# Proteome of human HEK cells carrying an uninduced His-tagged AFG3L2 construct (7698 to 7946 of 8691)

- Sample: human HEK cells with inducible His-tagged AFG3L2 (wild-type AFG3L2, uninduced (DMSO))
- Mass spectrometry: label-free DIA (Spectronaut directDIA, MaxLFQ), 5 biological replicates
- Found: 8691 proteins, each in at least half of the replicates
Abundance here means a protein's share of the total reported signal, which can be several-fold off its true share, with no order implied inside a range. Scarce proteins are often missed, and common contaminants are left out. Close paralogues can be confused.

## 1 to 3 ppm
- ATP-binding cassette sub-family A member 2 (ABCA2)
- Costars family protein ABRACL (ABRACL)
- Long-chain-fatty-acid--CoA ligase 6 (ACSL6)
- Disintegrin and metalloproteinase domain-containing protein 23 (ADAM23)
- Arf-GAP with dual PH domain-containing protein 1 (ADAP1)
- Adenylate cyclase type 7 (ADCY7)
- Adhesion G-protein coupled receptor G6 (ADGRG6)
- Akirin-1 (AKIRIN1)
- Probable RNA/DNA demethylase ALKBH6 (ALKBH6)
- tRNA (carboxymethyluridine(34)-5-O)-methyltransferase ALKBH8 (ALKBH8)
- APC membrane recruitment protein 1 (AMER1)
- Archaemetzincin-2 (AMZ2)
- Protein angel homolog 1 (ANGEL1)
- Aprataxin and PNK-like factor (APLF)
- Rho GTPase-activating protein 28 (ARHGAP28)
- Rho GTPase-activating protein 39 (ARHGAP39)
- Ecto-ADP-ribosyltransferase 5 (ART5)
- Beta-1,3-glucosyltransferase (B3GLCT)
- BBSome complex member BBS5 (BBS5)
- Breast cancer anti-estrogen resistance protein 3 (BCAR3)
- RNA 5'-monophosphate methyltransferase (BCDIN3D)
- B-cell CLL/lymphoma 9-like protein (BCL9L)
- BRD4-interacting chromatin-remodeling complex-associated protein-like (BICRAL)
- Myc box-dependent-interacting protein 1 (BIN1)
- Bone morphogenetic protein 6 (BMP6)
- Protein bassoon (BSN)
- Uncharacterized protein C1orf21 (C1orf21)
- Caprin-2 (CAPRIN2)
- Caspase recruitment domain-containing protein 10 (CARD10)
- Coiled-coil and C2 domain-containing protein 2A (CC2D2A)
- Coiled-coil domain-containing protein 77 (CCDC77)
- Cerebral cavernous malformations 2 protein (CCM2)
- Serine-rich coiled-coil domain-containing protein 2 (CCSER2)
- Cysteine dioxygenase type 1 (CDO1)
- Centromere protein L (CENPL)
- Centromere protein P (CENPP)
- Centrosomal protein of 85 kDa-like (CEP85L)
- H(+)/Cl(-) exchange transporter 5 (CLCN5)
- Dual specificity protein kinase CLK4 (CLK4)
- Calsyntenin-3 (CLSTN3)
- Cytoplasmic polyadenylation element-binding protein 1 (CPEB1)
- Carboxypeptidase M (CPM)
- Carboxypeptidase Q (CPQ)
- Cartilage acidic protein 1 (CRTAC1)
- Lambda-crystallin homolog (CRYL1)
- Chondroitin sulfate proteoglycan 4 (CSPG4)
- Pro-cathepsin H (CTSH)
- Protein CutA (CUTA)
- DDB1- and CUL4-associated factor 10 (DCAF10)
- DDB1- and CUL4-associated factor 15 (DCAF15)
- Discoidin, CUB and LCCL domain-containing protein 1 (DCBLD1)
- Epithelial discoidin domain-containing receptor 1 (DDR1)
- DENN domain-containing protein 2B (DENND2B)
- DENN domain-containing protein 2C (DENND2C)
- Diacylglycerol kinase theta (DGKQ)
- Polyprenol dehydrogenase (DHRSX)
- Disrupted in schizophrenia 1 protein (DISC1)
- Homeobox protein DLX-1 (DLX1)
- Cytoplasmic dynein 1 intermediate chain 1 (DYNC1I1)
- EMILIN-2 (EMILIN2)
- Endonuclease domain-containing 1 protein (ENDOD1)
- Nucleoside diphosphate phosphatase ENTPD5 (ENTPD5)
- Protein ENTREP3 (ENTREP3)
- DNA excision repair protein ERCC-6-like 2 (ERCC6L2)
- Steroid hormone receptor ERR1 (ESRRA)
- Exophilin-5 (EXPH5)
- Histone-lysine N-methyltransferase EZH1 (EZH1)
- Protein FAM161A (FAM161A)
- Protein FAM171A1 (FAM171A1)
- Fanconi anemia group C protein (FANCC)
- Fanconi anemia group F protein (FANCF)
- Fas-binding factor 1 (FBF1)
- F-box only protein 33 (FBXO33)
- FYVE, RhoGEF and PH domain-containing protein 6 (FGD6)
- Folliculin-interacting protein 1 (FNIP1)
- FSD1-like protein (FSD1L)
- G2/M phase-specific E3 ubiquitin-protein ligase (G2E3)
- Dynein regulatory complex subunit 4 (GAS8)
- Zinc finger protein Gfi-1 (GFI1)
- GDNF family receptor alpha-1 (GFRA1)
- Zinc finger protein GLI2 (GLI2)
- GEM-interacting protein (GMIP)
- G patch domain-containing protein 2-like (GPATCH2L)
- Glycogenin-1 (GYG1)
- Histone deacetylase 5 (HDAC5)
- Probable E3 ubiquitin-protein ligase HECTD2 (HECTD2)
- Helicase POLQ-like (HELQ)
- Probable E3 ubiquitin-protein ligase HERC6 (HERC6)
- Adenosine 5'-monophosphoramidase HINT1 (HINT1)
- Homeobox protein Hox-C11 (HOXC11)
- Heparanase (HPSE)
- Estradiol 17-beta-dehydrogenase 11 (HSD17B11)
- Basement membrane-specific heparan sulfate proteoglycan core protein (HSPG2)
- Checkpoint protein HUS1 (HUS1)
- Intermediate filament family orphan 2 (IFFO2)
- Interleukin-18 receptor 1 (IL18R1)
- Integrator complex subunit 6-like (INTS6L)
- Inositol polyphosphate multikinase (IPMK)
- Insulin receptor substrate 1 (IRS1)
- Protein jagged-1 (JAG1)
- JmjC domain-containing protein 8 (JMJD8)
- Potassium channel subfamily K member 10 (KCNK10)
- Uncharacterized protein KIAA0232 (KIAA0232)
- Inactive histone-lysine N-methyltransferase 2E (KMT2E)
- Lethal(3)malignant brain tumor-like protein 4 (L3MBTL4)
- Laminin subunit alpha-3 (LAMA3)
- Low-density lipoprotein receptor-related protein 1B (LRP1B)
- Leucine-rich repeat transmembrane neuronal protein 4 (LRRTM4)
- Latent-transforming growth factor beta-binding protein 1 (LTBP1)
- Leucine zipper putative tumor suppressor 3 (LZTS3)
- Mitotic spindle assembly checkpoint protein MAD2B (MAD2L2)
- Mastermind-like protein 2 (MAML2)
- Microtubule-associated protein 6 (MAP6)
- C-Jun-amino-terminal kinase-interacting protein 3 (MAPK8IP3)
- Multiple C2 and transmembrane domain-containing protein 2 (MCTP2)
- Multiple epidermal growth factor-like domains protein 9 (MEGF9)
- Methyltransferase-like protein 25B (METTL25B)
- N(6)-adenine-specific methyltransferase METTL4 (METTL4)
- Probable ubiquitin carboxyl-terminal hydrolase MINDY-4 (MINDY4)
- DNA mismatch repair protein Mlh3 (MLH3)
- Max-like protein X (MLX)
- Mitochondrial amidoxime-reducing component 1 (MTARC1)
- Microtubule cross-linking factor 3 (MTCL3)
- Peptide chain release factor 1-like, mitochondrial (MTRF1L)
- Multivesicular body subunit 12B (MVB12B)
- Max dimerization protein 1 (MXD1)
- Myb-related transcription factor, partner of profilin (MYPOP)
- Enhancer of filamentation 1 (NEDD9)
- NF-kappa-B inhibitor alpha (NFKBIA)
- NIPA-like protein 3 (NIPAL3)
- Neurogenic locus notch homolog protein 1 (NOTCH1)
- Neuronal pentraxin-2 (NPTX2)
- Nuclear receptor-binding factor 2 (NRBF2)
- Oxysterol-binding protein-related protein 7 (OSBPL7)
- Protein OSCP1 (OSCP1)
- Ubiquitin thioesterase OTUB2 (OTUB2)
- Transmembrane prolyl 4-hydroxylase (P4HTM)
- Phosphofurin acidic cluster sorting protein 2 (PACS2)
- Protein mono-ADP-ribosyltransferase PARP8 (PARP8)
- Protein piccolo (PCLO)
- Protein-L-isoaspartate O-methyltransferase domain-containing protein 1 (PCMTD1)
- ProSAAS (PCSK1N)
- [Pyruvate dehydrogenase [acetyl-transferring]]-phosphatase 1, mitochondrial (PDP1)
- E3 ubiquitin-protein ligase PDZRN3 (PDZRN3)
- Peroxisome assembly protein 26 (PEX26)
- Phytanoyl-CoA dioxygenase, peroxisomal (PHYH)
- ATP-dependent DNA helicase PIF1 (PIF1)
- Phosphatidylinositol N-acetylglucosaminyltransferase subunit A (PIGA)
- GPI alpha-1,2-mannosyltransferase 3 (PIGB)
- Plakophilin-1 (PKP1)
- Pleckstrin homology domain-containing family H member 2 (PLEKHH2)
- Pleckstrin homology domain-containing family M member 3 (PLEKHM3)
- DNA-directed DNA/RNA polymerase mu (POLM)
- DNA polymerase nu (POLN)
- Protein O-mannosyl-transferase 2 (POMT2)
- Protein phosphatase 1E (PPM1E)
- Protein phosphatase 1 regulatory subunit 26 (PPP1R26)
- Serine/threonine-protein phosphatase 2A 56 kDa regulatory subunit beta isoform (PPP2R5B)
- Peroxisome proliferator-activated receptor gamma coactivator-related protein 1 (PPRC1)
- Putative histone-lysine N-methyltransferase PRDM6 (PRDM6)
- Prickle planar cell polarity protein 3 (PRICKLE3)
- Protein kinase C beta type (PRKCB)
- PWWP domain-containing DNA repair factor 3A (PWWP3A)
- Peroxisomal membrane protein 4 (PXMP4)
- Ras GTPase-activating protein 3 (RASA3)
- RNA-binding motif, single-stranded-interacting protein 3 (RBMS3)
- Ras-related and estrogen-regulated growth inhibitor (RERG)
- DNA repair protein REV1 (REV1)
- Rieske domain-containing protein (RFESD)
- Rhophilin-2 (RHPN2)
- Runt-related transcription factor 1 (RUNX1)
- SANT and BTB domain regulator of class switch recombination (SANBR)
- Semaphorin-6D (SEMA6D)
- SH3 domain-binding protein 5-like (SH3BP5L)
- SH3 and multiple ankyrin repeat domains protein 3 (SHANK3)
- Shieldin complex subunit 3 (SHLD3)
- NAD-dependent protein deacylase sirtuin-5, mitochondrial (SIRT5)
- Neutral amino acid transporter A (SLC1A4)
- Solute carrier family 23 member 2 (SLC23A2)
- Mitochondrial carnitine/acylcarnitine carrier protein (SLC25A20)
- GDP-fucose transporter 1 (SLC35C1)
- Electrogenic sodium bicarbonate cotransporter 1 (SLC4A4)
- Large neutral amino acids transporter small subunit 1 (SLC7A5)
- Sterol O-acyltransferase 1 (SOAT1)
- Sprouty-related, EVH1 domain-containing protein 1 (SPRED1)
- Spectrin beta chain, erythrocytic (SPTB)
- SRC kinase signaling inhibitor 1 (SRCIN1)
- Translocon-associated protein subunit alpha (SSR1)
- Stimulator of interferon genes protein (STING1)
- Serine/threonine-protein kinase 40 (STK40)
- Stonin-2 (STON2)
- Sulfotransferase 2A1 (SULT2A1)
- TBC1 domain family member 30 (TBC1D30)
- TRPM8 channel-associated factor 2 (TCAF2)
- T-cell activation inhibitor, mitochondrial (TCAIM)
- Transcription elongation factor A protein 2 (TCEA2)
- AP-4 complex accessory subunit Tepsin (TEPSIN)
- Methylcytosine dioxygenase TET3 (TET3)
- Transcription factor E3 (TFE3)
- Protein-glutamine gamma-glutamyltransferase 2 (TGM2)
- THAP domain-containing protein 10 (THAP10)
- Tigger transposable element-derived protein 1 (TIGD1)
- TERF1-interacting nuclear factor 2 (TINF2)
- Toll-like receptor 3 (TLR3)
- Transmembrane protein 231 (TMEM231)
- Transmembrane protein 39A (TMEM39A)
- Transmembrane protein 62 (TMEM62)
- Protein O-mannosyl-transferase TMTC2 (TMTC2)
- TNFAIP3-interacting protein 2 (TNIP2)
- E3 ubiquitin ligase TRAF3IP2 (TRAF3IP2)
- Trafficking kinesin-binding protein 1 (TRAK1)
- E3 ubiquitin-protein ligase TRIM37 (TRIM37)
- E3 ubiquitin-protein ligase TRIM62 (TRIM62)
- Tastin (TROAP)
- Tubulin polyglutamylase TTLL5 (TTLL5)
- Ubiquitin carboxyl-terminal hydrolase isozyme L3 (UCHL3)
- Ubiquitin carboxyl-terminal hydrolase 53 (USP53)
- USP6 N-terminal-like protein (USP6NL)
- WD repeat-containing protein 17 (WDR17)
- WD repeat-containing protein 54 (WDR54)
- WD repeat-containing protein 90 (WDR90)
- Carbohydrate deacetylase (YDJC)
- Protein YIPF3 (YIPF3)
- Zinc finger and BTB domain-containing protein 14 (ZBTB14)
- Zinc finger and BTB domain-containing protein 2 (ZBTB2)
- Zinc finger and BTB domain-containing protein 26 (ZBTB26)
- Zinc finger and BTB domain-containing protein 8A (ZBTB8A)
- Zinc finger CCCH domain-containing protein 6 (ZC3H6)
- Zinc finger MYM-type protein 5 (ZMYM5)
- Zinc finger protein 121 (ZNF121)
- Zinc finger protein 180 (ZNF180)
- Zinc finger protein 184 (ZNF184)
- Zinc finger protein 296 (ZNF296)
- Zinc finger protein 304 (ZNF304)
- Zinc finger protein 354A (ZNF354A)
- Zinc finger protein 397 (ZNF397)
- Zinc finger protein 407 (ZNF407)
- Zinc finger protein 417 (ZNF417)
- Zinc finger protein 432 (ZNF432)
- Zinc finger protein 518A (ZNF518A)
- Zinc finger protein 526 (ZNF526)
- Zinc finger protein 607 (ZNF607)
- Zinc finger protein 608 (ZNF608)
- Zinc finger protein 611 (ZNF611)
- Zinc finger protein 628 (ZNF628)
- Endothelial zinc finger protein induced by tumor necrosis factor alpha (ZNF71)
- Zinc finger protein 721 (ZNF721)
- Zinc finger protein 799 (ZNF799)
- Uncharacterized protein ZSWIM9 (ZSWIM9)